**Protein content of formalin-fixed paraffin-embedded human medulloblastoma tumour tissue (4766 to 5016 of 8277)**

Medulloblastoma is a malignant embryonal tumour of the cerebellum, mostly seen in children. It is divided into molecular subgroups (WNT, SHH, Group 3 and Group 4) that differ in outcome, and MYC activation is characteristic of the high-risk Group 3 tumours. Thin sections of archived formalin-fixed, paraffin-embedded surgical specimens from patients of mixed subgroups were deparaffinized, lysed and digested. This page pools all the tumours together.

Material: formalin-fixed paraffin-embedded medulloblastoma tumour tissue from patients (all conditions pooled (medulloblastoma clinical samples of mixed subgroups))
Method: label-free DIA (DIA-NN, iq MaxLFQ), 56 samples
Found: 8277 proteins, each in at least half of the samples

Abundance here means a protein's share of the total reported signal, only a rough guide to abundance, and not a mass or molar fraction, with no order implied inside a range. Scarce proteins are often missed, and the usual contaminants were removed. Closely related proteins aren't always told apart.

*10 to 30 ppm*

| Gene name | Description |
| --- | --- |
| AATF | Protein AATF |
| ABCB6 | ATP-binding cassette sub-family B member 6 |
| ABCG2 | Broad substrate specificity ATP-binding cassette transporter ABCG2 |
| ABHD6 | Monoacylglycerol lipase ABHD6 |
| ACAD10 | Acyl-CoA dehydrogenase family member 10 |
| ACSL4 | Long-chain-fatty-acid--CoA ligase 4 |
| ACTR6 | Actin-related protein 6 |
| ALG5 | Dolichyl-phosphate beta-glucosyltransferase |
| ANAPC4 | Anaphase-promoting complex subunit 4 |
| ANGPTL2 | Angiopoietin-related protein 2 |
| AP1S1 | AP-1 complex subunit sigma-1A |
| AP5M1 | AP-5 complex subunit mu-1 |
| APC | Adenomatous polyposis coli protein |
| APOL2 | Apolipoprotein L2 |
| ARHGEF17 | Rho guanine nucleotide exchange factor 17 |
| ARHGEF40 | Rho guanine nucleotide exchange factor 40 |
| ATAD2 | ATPase family AAA domain-containing protein 2 |
| ATE1 | Arginyl-tRNA--protein transferase 1 |
| ATF2 | Cyclic AMP-dependent transcription factor ATF-2 |
| ATG9A | Autophagy-related protein 9A |
| B3GALT6 | Beta-1,3-galactosyltransferase 6 |
| B4GAT1 | Beta-1,4-glucuronyltransferase 1 |
| BAG2 | BAG family molecular chaperone regulator 2 |
| BAZ2B | Bromodomain adjacent to zinc finger domain protein 2B |
| BBS2 | BBSome complex member BBS2 |
| BCAT1 | Branched-chain-amino-acid aminotransferase, cytosolic |
| BCL2L13 | Bcl-2-like protein 13 |
| BLOC1S2 | Biogenesis of lysosome-related organelles complex 1 subunit 2 |
| BORCS7 | BLOC-1-related complex subunit 7 |
| BRWD3 | Bromodomain and WD repeat-containing protein 3 |
| C1R | Complement C1r subcomponent |
| C2orf49 | Ashwin |
| C8B | Complement component C8 beta chain |
| CALCOCO1 | Calcium-binding and coiled-coil domain-containing protein 1 |
| CAPN7 | Calpain-7 |
| CAPS | Calcyphosin |
| CBARP | Voltage-dependent calcium channel beta subunit-associated regulatory protein |
| CCDC127 | Coiled-coil domain-containing protein 127 |
| CCDC43 | Coiled-coil domain-containing protein 43 |
| CCDC71L | Coiled-coil domain-containing protein 71L |
| CDC34 | Ubiquitin-conjugating enzyme E2 R1 |
| CDK19 | Cyclin-dependent kinase 19 |
| CELSR2 | Cadherin EGF LAG seven-pass G-type receptor 2 |
| CEND1 | Cell cycle exit and neuronal differentiation protein 1 |
| CHCHD2 | Coiled-coil-helix-coiled-coil-helix domain-containing protein 2 |
| CHN1 | N-chimaerin |
| CHUK | Inhibitor of nuclear factor kappa-B kinase subunit alpha |
| CLIC6 | Chloride intracellular channel protein 6 |
| COMMD10 | COMM domain-containing protein 10 |
| CRADD | Death domain-containing protein CRADD |
| CRELD1 | Protein disulfide isomerase CRELD1 |
| CRLF3 | Cytokine receptor-like factor 3 |
| CWC25 | Pre-mRNA-splicing factor CWC25 homolog |
| CYBB | NADPH oxidase 2 |
| DAPK1 | Death-associated protein kinase 1 |
| DCAF13 | DDB1- and CUL4-associated factor 13 |
| DCP2 | m7GpppN-mRNA hydrolase |
| DENND11 | DENN domain-containing protein 11 |
| DENND1A | DENN domain-containing protein 1A |
| DENND4B | DENN domain-containing protein 4B |
| DEPDC5 | GATOR1 complex protein DEPDC5 |
| DGCR8 | Microprocessor complex subunit DGCR8 |
| DHX34 | Probable ATP-dependent RNA helicase DHX34 |
| DIP2A | Disco-interacting protein 2 homolog A |
| DMXL1 | DmX-like protein 1 |
| DNAJA4 | DnaJ homolog subfamily A member 4 |
| DNAJC17 | DnaJ homolog subfamily C member 17 |
| DNAJC2 | DnaJ homolog subfamily C member 2 |
| DNAJC3 | DnaJ homolog subfamily C member 3 |
| DOCK1 | Dedicator of cytokinesis protein 1 |
| EFR3B | Protein EFR3 homolog B |
| EMC3 | ER membrane protein complex subunit 3 |
| EPN2 | Epsin-2 |
| ERLEC1 | Endoplasmic reticulum lectin 1 |
| EXOC6 | Exocyst complex component 6 |
| EXTL2 | Exostosin-like 2 |
| FASTKD5 | FAST kinase domain-containing protein 5, mitochondrial |
| FHIP2A | FHF complex subunit HOOK interacting protein 2A |
| FNDC3A | Fibronectin type-III domain-containing protein 3A |
| GCFC2 | Intron Large complex component GCFC2 |
| GEMIN2 | Gem-associated protein 2 |
| GET1 | Guided entry of tail-anchored proteins factor 1 |
| GHITM | Growth hormone-inducible transmembrane protein |
| GNL3L | Guanine nucleotide-binding protein-like 3-like protein |
| GNPDA2 | Glucosamine-6-phosphate deaminase 2 |
| GPATCH8 | G patch domain-containing protein 8 |
| GSTT2/GSTT2B | Glutathione S-transferase theta-2 |
| GTF2H2/GTF2H2C | General transcription factor IIH subunit 2 |
| HABP4 | Intracellular hyaluronan-binding protein 4 |
| HELLS | Lymphoid-specific helicase |
| HELZ | Probable helicase with zinc finger domain |
| HEPACAM | Hepatic and glial cell adhesion molecule |
| HERC2 | E3 ubiquitin-protein ligase HERC2 |
| HKDC1 | Hexokinase HKDC1 |
| HMG20B | SWI/SNF-related matrix-associated actin-dependent regulator of chromatin subfamily E member 1-related |
| HSPB6 | Heat shock protein beta-6 |
| IMPACT | Protein IMPACT |
| INTS4 | Integrator complex subunit 4 |
| INTS6 | Integrator complex subunit 6 |
| KCNA2/KCNA3/KCNA1 | Potassium voltage-gated channel subfamily A member 2 |
| KCTD6 | BTB/POZ domain-containing protein KCTD6 |
| KDM5B | Lysine-specific demethylase 5B |
| KIF13B | Kinesin-like protein KIF13B |
| LHX4/LHX3 | LIM/homeobox protein Lhx4 |
| LIPA | Lysosomal acid lipase/cholesteryl ester hydrolase |
| LTN1 | E3 ubiquitin-protein ligase listerin |
| MAIP1 | m-AAA protease-interacting protein 1, mitochondrial |
| MAN2A2 | Alpha-mannosidase 2x |
| MAPK12 | Mitogen-activated protein kinase 12 |
| MAPKAPK2 | MAP kinase-activated protein kinase 2 |
| MEAK7 | MTOR-associated protein MEAK7 |
| MED30 | Mediator of RNA polymerase II transcription subunit 30 |
| MED4 | Mediator of RNA polymerase II transcription subunit 4 |
| MEX3D | RNA-binding protein MEX3D |
| MLF2 | Myeloid leukemia factor 2 |
| MPDU1 | Mannose-P-dolichol utilization defect 1 protein |
| MRNIP | MRN complex-interacting protein |
| MRPL12 | Large ribosomal subunit protein bL12m |
| MRPL34 | Large ribosomal subunit protein bL34m |
| MRPL49 | Large ribosomal subunit protein mL49 |
| MT-ND5 | NADH-ubiquinone oxidoreductase chain 5 |
| MYCBP | c-Myc-binding protein |
| MYH13 | Myosin-13 |
| MYO7A | Unconventional myosin-VIIa |
| NCEH1 | Neutral cholesterol ester hydrolase 1 |
| NDUFAF7 | Protein arginine methyltransferase NDUFAF7, mitochondrial |
| NEK1 | Serine/threonine-protein kinase Nek1 |
| NKRF | NF-kappa-B-repressing factor |
| NOC3L | Nucleolar complex protein 3 homolog |
| NOL6 | Nucleolar protein 6 |
| NOPCHAP1 | NOP protein chaperone 1 |
| NPR2 | Atrial natriuretic peptide receptor 2 |
| NT5DC3 | 5'-nucleotidase domain-containing protein 3 |
| NT5E | 5'-nucleotidase |
| NUSAP1 | Nucleolar and spindle-associated protein 1 |
| OTULINL | Inactive ubiquitin thioesterase OTULINL |
| OXA1L | Mitochondrial inner membrane protein OXA1L |
| OXR1 | Oxidation resistance protein 1 |
| PACSIN1 | Protein kinase C and casein kinase substrate in neurons protein 1 |
| PALS1 | Protein PALS1 |
| PAPSS2 | Bifunctional 3'-phosphoadenosine 5'-phosphosulfate synthase 2 |
| PARN | Poly(A)-specific ribonuclease PARN |
| PCM1 | Pericentriolar material 1 protein |
| PDE2A | cGMP-dependent 3',5'-cyclic phosphodiesterase |
| PDE4DIP | Myomegalin |
| PDLIM3 | PDZ and LIM domain protein 3 |
| PHF23 | PHD finger protein 23 |
| PIAS1 | E3 SUMO-protein ligase PIAS1 |
| PIK3C3 | Phosphatidylinositol 3-kinase catalytic subunit type 3 |
| PLEKHO1 | Pleckstrin homology domain-containing family O member 1 |
| PLIN2 | Perilipin-2 |
| PNMA8B | Paraneoplastic antigen-like protein 8B |
| POLR1A | DNA-directed RNA polymerase I subunit RPA1 |
| POM121 | Nuclear envelope pore membrane protein POM 121 |
| PPP1R12C | Protein phosphatase 1 regulatory subunit 12C |
| PPP3CC | Serine/threonine-protein phosphatase 2B catalytic subunit gamma isoform |
| PPP4R2 | Serine/threonine-protein phosphatase 4 regulatory subunit 2 |
| PREPL | Prolyl endopeptidase-like |
| PRKX | cAMP-dependent protein kinase catalytic subunit PRKX |
| PRMT6 | Protein arginine N-methyltransferase 6 |
| PSD3 | PH and SEC7 domain-containing protein 3 |
| PTPRC | Receptor-type tyrosine-protein phosphatase C |
| RAB13 | Ras-related protein Rab-13 |
| RAB3D | Ras-related protein Rab-3D |
| RAB6D/RAB6C | Ras-related protein Rab-6D |
| RAPGEF2 | Rap guanine nucleotide exchange factor 2 |
| RAPH1 | Ras-associated and pleckstrin homology domains-containing protein 1 |
| RCCD1 | RCC1 domain-containing protein 1 |
| RGS17 | Regulator of G-protein signaling 17 |
| RHBDD1 | Rhomboid-related protein 4 |
| RHBDD2 | Rhomboid domain-containing protein 2 |
| RNF34 | E3 ubiquitin-protein ligase RNF34 |
| RPP38 | Ribonuclease P protein subunit p38 |
| RPUSD2 | Pseudouridylate synthase RPUSD2 |
| RSBN1L | Lysine-specific demethylase RSBN1L |
| RSRC1 | Serine/Arginine-related protein 53 |
| SAA4 | Serum amyloid A-4 protein |
| SCN8A | Sodium channel protein type 8 subunit alpha |
| SCO2 | Protein SCO2 homolog, mitochondrial |
| SDAD1 | Protein SDA1 homolog |
| SELENOT | Thioredoxin reductase-like selenoprotein T |
| SERPINA5 | Plasma serine protease inhibitor |
| SIAH2/SIAH1 | E3 ubiquitin-protein ligase SIAH2 |
| SLAIN1 | SLAIN motif-containing protein 1 |
| SLC1A5 | Neutral amino acid transporter B(0) |
| SLC27A3 | Long-chain fatty acid transport protein 3 |
| SLC8A1 | Sodium/calcium exchanger 1 |
| SMARCAD1 | SWI/SNF-related matrix-associated actin-dependent regulator of chromatin subfamily A containing DEAD/H box 1 |
| SNCB | Beta-synuclein |
| SNIP1 | Smad nuclear-interacting protein 1 |
| SNTA1 | Alpha-1-syntrophin |
| SOX4 | Transcription factor SOX-4 |
| SPARCL1 | SPARC-like protein 1 |
| SPG7 | Mitochondrial inner membrane m-AAA protease component paraplegin |
| SPRYD3 | SPRY domain-containing protein 3 |
| SRXN1 | Sulfiredoxin-1 |
| SSH2 | Protein phosphatase Slingshot homolog 2 |
| ST7 | Suppressor of tumorigenicity 7 protein |
| STEEP1 | STING ER exit protein |
| STX1A | Syntaxin-1A |
| STXBP5 | Syntaxin-binding protein 5 |
| SUPT3H | Transcription initiation protein SPT3 homolog |
| SVIL | Supervillin |
| SYK | Tyrosine-protein kinase SYK |
| TAF1 | Transcription initiation factor TFIID subunit 1 |
| TAF2 | Transcription initiation factor TFIID subunit 2 |
| TAMM41 | Phosphatidate cytidylyltransferase, mitochondrial |
| TAP2 | Antigen peptide transporter 2 |
| TATDN3 | Deoxyribonuclease TATDN3 |
| TBC1D22A | TBC1 domain family member 22A |
| TBK1 | Serine/threonine-protein kinase TBK1 |
| TCEA2 | Transcription elongation factor A protein 2 |
| TCF4 | Transcription factor 4 |
| TENM1 | Teneurin-1 |
| TIMM29 | Mitochondrial import inner membrane translocase subunit Tim29 |
| TMCC3 | Transmembrane and coiled-coil domain protein 3 |
| TMED7 | Transmembrane emp24 domain-containing protein 7 |
| TMEM132E | Transmembrane protein 132E |
| TMEM245 | Transmembrane protein 245 |
| TMEM70 | Transmembrane protein 70, mitochondrial |
| TMTC4 | Protein O-mannosyl-transferase TMTC4 |
| TNS3 | Tensin-3 |
| TPD52 | Tumor protein D52 |
| TRAPPC2L | Trafficking protein particle complex subunit 2-like protein |
| TRIM26 | Tripartite motif-containing protein 26 |
| TRIM47 | E3 ubiquitin-protein ligase TRIM47 |
| TRIM65 | E3 ubiquitin-protein ligase TRIM65 |
| TRIOBP | TRIO and F-actin-binding protein |
| TRIP11 | Thyroid receptor-interacting protein 11 |
| TSC22D4 | TSC22 domain family protein 4 |
| TUBGCP6 | Gamma-tubulin complex component 6 |
| TUT4 | Terminal uridylyltransferase 4 |
| TXNDC15 | Thioredoxin domain-containing protein 15 |
| UAP1 | UDP-N-acetylhexosamine pyrophosphorylase |
| UQCR10 | Cytochrome b-c1 complex subunit 9 |
| USE1 | Vesicle transport protein USE1 |
| USP46 | Ubiquitin carboxyl-terminal hydrolase 46 |
| UXT | Protein UXT |
| VPS35L | VPS35 endosomal protein-sorting factor-like |
| VTI1A | Vesicle transport through interaction with t-SNAREs homolog 1A |
| WAC | WW domain-containing adapter protein with coiled-coil |
| WDHD1 | WD repeat and HMG-box DNA-binding protein 1 |
| WDR45B | WD repeat domain phosphoinositide-interacting protein 3 |
| WFIKKN2 | WAP, Kazal, immunoglobulin, Kunitz and NTR domain-containing protein 2 |
| WLS | Protein wntless homolog |
| YEATS2 | YEATS domain-containing protein 2 |
| YIF1A | Protein YIF1A |
| ZKSCAN8 | Zinc finger protein with KRAB and SCAN domains 8 |
| ZNF574 | Zinc finger protein 574 |
| ZNF598 | E3 ubiquitin-protein ligase ZNF598 |
| ZNRF2 | E3 ubiquitin-protein ligase ZNRF2 |